**Staphylococcal nuclease domain-containing protein 1 (snd1) in Schizosaccharomyces pombe**

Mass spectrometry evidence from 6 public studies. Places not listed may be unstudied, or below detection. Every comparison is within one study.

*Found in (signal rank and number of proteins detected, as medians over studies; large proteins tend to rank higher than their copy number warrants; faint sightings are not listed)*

- cultured cells — no. 400 of 1800 (4 studies, 270 to 500)

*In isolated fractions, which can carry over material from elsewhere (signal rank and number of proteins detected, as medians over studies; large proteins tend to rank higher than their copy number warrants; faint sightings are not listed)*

- cultured cells, culture medium — no. 650 of 2800 (1 study)

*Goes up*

- fission yeast p41-nmt1:slp1 cells grown in EMM; thiamine (4 h, slp1 repression) vs 0 h: 1.6x (n=4)
- fission yeast p41-nmt1:slp1 cells grown in EMM; thiamine (5 h, slp1 repression) vs 0 h: 1.9x (n=4)
- fission yeast p41-nmt1:slp1 cells grown in EMM; thiamine (6 h, slp1 repression) vs 0 h: 1.9x (n=4)

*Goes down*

- Schizosaccharomyces pombe whole-cell lysates; phosphate-free medium for 8 h vs before starvation: 1.3x
- Schizosaccharomyces pombe whole-cell lysates; phosphate-free medium for 12 h vs before starvation: 1.5x
- Schizosaccharomyces pombe whole-cell lysates; phosphate-free medium for 24 h vs before starvation: 1.8x